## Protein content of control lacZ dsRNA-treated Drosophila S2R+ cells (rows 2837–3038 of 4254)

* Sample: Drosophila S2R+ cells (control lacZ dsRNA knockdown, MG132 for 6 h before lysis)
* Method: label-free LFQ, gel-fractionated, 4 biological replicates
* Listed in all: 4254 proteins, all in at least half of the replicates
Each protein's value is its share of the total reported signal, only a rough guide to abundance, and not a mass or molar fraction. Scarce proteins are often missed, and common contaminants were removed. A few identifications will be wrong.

| symbol | protein | amount (ppm) |
| --- | --- | --- |
| Rb97D | Ribonucleoprotein RB97D | 19 |
| CG30381 | Phosphatidylinositol-glycan biosynthesis class X protein | 19 |
| CG2938 | CG2938, isoform B | 19 |
| Tmem70 | Transmembrane protein 70 homolog, mitochondrial | 19 |
| shu | Inactive peptidyl-prolyl cis-trans isomerase shutdown | 19 |
| Evi5 | Ecotropic viral integration site 5 ortholog | 19 |
| CG5776 | CG5776, isoform A | 19 |
| Acph-1 | Acid phosphatase 1, isoform A | 19 |
| Grip163 | Grip163 | 19 |
| CG6805 | CG6805, isoform B | 19 |
| CG10254 | Uncharacterized protein, isoform C | 19 |
| kraken | Probable serine hydrolase | 19 |
| GstE8 | Glutathione S transferase E8, isoform A | 19 |
| Ubc4 | Ubiquitin-conjugating enzyme E2-22 kDa | 19 |
| Cyp6d5 | Probable cytochrome P450 6d5 | 19 |
| p24-1 | P24-related-1, isoform A | 19 |
| Pcmt | Protein-L-isoaspartate(D-aspartate) O-methyltransferase | 19 |
| Ctu2 | Cytoplasmic tRNA 2-thiolation protein 2 | 19 |
| pelo | Protein pelota | 18 |
| Dbp21E2 | DEAD box protein 21E2 | 18 |
| Cdc16 | Cell division cycle 16 ortholog | 18 |
| mRNA-cap | mRNA-capping enzyme | 18 |
| CG1344 | CG1344, isoform A | 18 |
| NC2beta | Protein Dr1 | 18 |
| Dmel\CG15107 | Regulatory protein zeste | 18 |
| Dmel\CG11920 | FI08810p | 18 |
| PIG-K | Putative GPI-anchor transamidase | 18 |
| CG7845 | CG7845, isoform A | 18 |
| Dbp45A | Probable ATP-dependent RNA helicase Dbp45A | 18 |
| CG5253 | LD12377p | 18 |
| CG34417 | Uncharacterized protein, isoform Q | 18 |
| key | NF-kappa-B essential modulator | 18 |
| Mettl14 | N(6)-adenosine-methyltransferase non-catalytic subunit METTL14 | 18 |
| Polr2C | DNA-directed RNA polymerase II subunit RPB3 | 18 |
| Fdx2 | Adrenodoxin-like protein 2, mitochondrial | 18 |
| AcCoAS | Acetyl-coenzyme A synthetase | 18 |
| fu | Serine/threonine-protein kinase fused | 18 |
| aur | Aurora A | 18 |
| dock | SH2/SH3 adapter protein dreadlocks | 18 |
| Rab39 | FI07418p | 18 |
| CG32409 | Ribosome biogenesis regulatory protein | 18 |
| TfIIFbeta | General transcription factor IIF subunit 2 | 18 |
| Rrp42 | Ribosomal RNA-processing protein 42 | 18 |
| RNaseX25 | Ribonuclease X25 | 18 |
| Dmel\CG9578 | TIP41-like protein | 18 |
| CG17683 | Probable cytosolic Fe-S cluster assembly factor CG17683 | 18 |
| CG2247 | CG2247, isoform D | 18 |
| bin3 | 7SK snRNA methylphosphate capping enzyme bin3 | 18 |
| endos | Endosulfine, isoform A | 18 |
| mRpL19 | Large ribosomal subunit protein bL19m | 18 |
| Psn | Presenilin homolog | 18 |
| crp | Activator protein 4 | 18 |
| mRpL39 | Large ribosomal subunit protein mL39 | 18 |
| Rpp30 | GH06023p | 18 |
| Dmel\CG6607 | AT25567p | 18 |
| Cdc23 | Cell division cycle 23 ortholog, isoform A | 18 |
| PolD2 | DNA polymerase delta subunit 2 | 18 |
| CG1109 | CG1109, isoform A | 18 |
| Iru | E3 ubiquitin-protein ligase Iruka | 18 |
| norpA | 1-phosphatidylinositol 4,5-bisphosphate phosphodiesterase | 18 |
| indra | Zinc finger protein indra | 18 |
| MTPAP | Poly(A) RNA polymerase, mitochondrial | 18 |
| CG3436 | CG3436, isoform A | 18 |
| CG6537 | DET1- and DDB1-associated protein 1 | 18 |
| abitram | Protein Abitram | 18 |
| caz | RNA-binding protein cabeza | 18 |
| Naglu | Alpha-N-acetylglucosaminidase | 18 |
| Unc-115b | Unc-115b, isoform B | 18 |
| ND-23 | NADH dehydrogenase (ubiquinone) 23 kDa subunit | 18 |
| Dmel\CG7246 | RE67794p | 17 |
| CG1572 | CG1572, isoform A | 17 |
| spag | RNA polymerase II-associated protein 3 | 17 |
| barr | Condensin complex subunit 2 | 17 |
| MESR4 | Misexpression suppressor of ras 4, isoform D | 17 |
| CG8379-RB | CG8379, isoform A | 17 |
| Spn88Ea | Serine protease inhibitor 88Ea | 17 |
| shep | Protein alan shepard | 17 |
| lola | Longitudinals lacking protein, isoforms N/O/W/X/Y | 17 |
| fbl6 | F-box and leucine-rich repeat protein 6, isoform A | 17 |
| SWIP | WASH complex subunit 4 | 17 |
| Polr3F | DNA-directed RNA polymerase III subunit RPC6 | 17 |
| slmb | LD08669p | 17 |
| CG5645 | Protein KRI1 homolog | 17 |
| MED10 | Mediator of RNA polymerase II transcription subunit 10 | 17 |
| M1BP | LD30467p | 17 |
| muskelin | FI21269p1 | 17 |
| CG9515 | CG9515, isoform A | 17 |
| Sptz | Zinc finger FYVE domain-containing protein 26 homolog | 17 |
| sowah | LD31582p | 17 |
| Dmel\CG33217 | RE15216p | 17 |
| CG43313 | Hexosyltransferase | 17 |
| Mfap1 | Microfibrillar-associated protein 1 | 17 |
| Trc8 | Protein TRC8 homolog | 17 |
| LanB1 | Laminin subunit beta-1 | 17 |
| Syx5 | Syntaxin-5 | 17 |
| GH20028p | NFX1-type zinc finger-containing protein 1 | 17 |
| Dmel\CG17249 | LD14179p | 17 |
| Dmel\CG14883 | FI21838p1 | 17 |
| BcDNA.GH08385 | BcDNA.GH08385 | 17 |
| spn-E | Probable ATP-dependent RNA helicase spindle-E | 17 |
| Pgant3 | Polypeptide N-acetylgalactosaminyltransferase 3 | 17 |
| PIG-N | GPI ethanolamine phosphate transferase 1 | 17 |
| Larp7 | La-related protein 7 | 17 |
| Tbc1d22 | LD44506p | 17 |
| Sce | E3 ubiquitin-protein ligase RING1 | 17 |
| CG5919 | CG5919 protein | 17 |
| l(1)10Bb | Protein BUD31 homolog | 17 |
| Hmbs | hydroxymethylbilane synthase | 17 |
| Trpml | SD02261p | 17 |
| Asph | Aspartyl beta-hydroxylase variant 1 | 17 |
| SLIRP1 | SRA stem-loop interacting RNA binding protein 1, isoform A | 17 |
| Dmel\CG11858 | Peptidyl-prolyl cis-trans isomerase | 17 |
| CG31759 | 2',5'-phosphodiesterase 12 | 17 |
| bug | Bunker gear | 17 |
| Dmel\CG7011 | Endoplasmic reticulum-Golgi intermediate compartment protein 3 | 17 |
| ND-39 | NADH dehydrogenase (Ubiquinone) 39 kDa subunit, isoform A | 17 |
| Cul5 | Cullin 5 | 17 |
| plum | MIP08606p | 17 |
| Dmel\CG2124 | CG2124 | 17 |
| RpL39 | Large ribosomal subunit protein eL39 | 17 |
| mdy | O-acyltransferase | 16 |
| veli | Protein lin-7 homolog | 16 |
| stc | Protein shuttle craft | 16 |
| Dmel\CG5567 | FI11325p | 16 |
| AdipoR | Adiponectin receptor protein | 16 |
| coil | Coilin | 16 |
| Rbm13 | Protein MAK16 homolog | 16 |
| l(3)03670 | Lethal (3) 03670 | 16 |
| Clamp | Transcription factor Clamp | 16 |
| CG42588 | Uncharacterized protein, isoform B | 16 |
| nolo | GH19218p | 16 |
| CG14562 | Uncharacterized protein, isoform A | 16 |
| Liprin-beta | AT31531p | 16 |
| scramb2 | Phospholipid scramblase | 16 |
| Ipk2 | Kinase | 16 |
| CG11007 | Thioredoxin-related transmembrane protein 2 homolog | 16 |
| Dmel\CG10343 | GM16226p | 16 |
| cv-d | Crossveinless d | 16 |
| feo | Fascetto | 16 |
| bchs | Blue cheese | 16 |
| TfIIA-L | Transcription initiation factor IIA subunit 1 | 16 |
| CG3091 | CG3091, isoform A | 16 |
| Mesh1 | Guanosine-3',5'-bis(diphosphate) 3'-pyrophosphohydrolase MESH1 | 16 |
| Dic1 | BcDNA.GH02431 | 16 |
| Dmel\CG18528 | RE57978p | 16 |
| Dora | Zinc finger SWIM domain-containing protein 8 homolog | 16 |
| CG7433 | CG7433, isoform A | 16 |
| YME1L | ATP-dependent zinc metalloprotease YME1L | 16 |
| CG5515-RA | CG5515, isoform A | 16 |
| fidipidine | Fidipidine | 16 |
| Tif-IA | LD10456p | 16 |
| Acbp-Ank | Acyl-CoA-binding domain-containing protein 6 | 16 |
| Sec61gamma/SEC61G1 | Protein transport protein Sec61 gamma-2 subunit | 16 |
| Dmel\CG9372 | Phenoloxidase-activating factor 2 | 16 |
| Taf4 | Transcription initiation factor TFIID subunit 4 | 16 |
| Smurf | E3 ubiquitin-protein ligase Smurf1 | 16 |
| Tsc1 | LD23779p | 16 |
| Dnz1 | Palmitoyltransferase | 16 |
| Dmel\CG14985 | FI11682p | 16 |
| ppan | Protein Peter pan | 16 |
| His3 | Histone H3 | 16 |
| CG14721 | Thiamine pyrophosphokinase 1 | 16 |
| CG9220 | CG9220, isoform C | 16 |
| CG7903 | CG7903, isoform B | 16 |
| Smyd4-1 | CG1868, isoform B | 16 |
| IntS12 | Integrator complex subunit 12 | 16 |
| vtd | FI11703p | 16 |
| Dmel\CG8064 | GH01043p | 16 |
| Dsor1 | Dual specificity mitogen-activated protein kinase kinase dSOR1 | 16 |
| Hexo2 | Hexosaminidase 2 | 16 |
| Reps | Reps, isoform B | 15 |
| EG:39E1.2 | Protein KTI12 homolog | 15 |
| U2A | Probable U2 small nuclear ribonucleoprotein A' | 15 |
| CG11839 | ZNF380 coiled-coil domain-containing protein | 15 |
| stwl | Stonewall, isoform B | 15 |
| Piezo | Piezo-type mechanosensitive ion channel component | 15 |
| Gfr | GDP-fucose transporter, Golgi | 15 |
| CG5613 | CG5613, isoform B | 15 |
| CHIP | CHIP ortholog | 15 |
| Ctl2 | Choline transporter-like 2 | 15 |
| nxf2 | Nuclear RNA export factor 2 | 15 |
| msl-1 | Protein male-specific lethal-1 | 15 |
| nbs | Nibrin | 15 |
| kug | Fat-like cadherin-related tumor suppressor homolog | 15 |
| Dmel\CG8460 | Chitinase domain-containing protein 1 | 15 |
| GC1 | Glutamate carrier 1, isoform A | 15 |
| Dmel\CG11882 | FI15955p1 | 15 |
| Trmt10A | tRNA (guanine(9)-N(1))-methyltransferase Trmt10A | 15 |
| Miro | Mitochondrial Rho GTPase | 15 |
| RecQ4 | ATP-dependent DNA helicase Q4 | 15 |
| CG31915 | Glycosyltransferase 25 family member | 15 |
| Muc14A | Mucin 14A | 15 |
| Cip4 | Cdc42-interacting protein 4, isoform J | 15 |
| BcDNA:SD21019 | Guanine nucleotide-binding protein subunit alpha | 15 |
| MagR | Iron-sulfur cluster assembly 1 homolog, mitochondrial | 15 |
| vito | Nucleolar protein 12 | 15 |
| Dmel\CG11807 | SD03973p | 15 |
| mge | Mitochondrial import receptor subunit TOM22 homolog | 15 |
| CG2201-RB | CG2201, isoform A | 15 |
| FBXL8 | FI05230p | 15 |
| CG7879-RB | CG7879, isoform A | 15 |
| Dmel\CG9257 | Malectin domain-containing protein | 15 |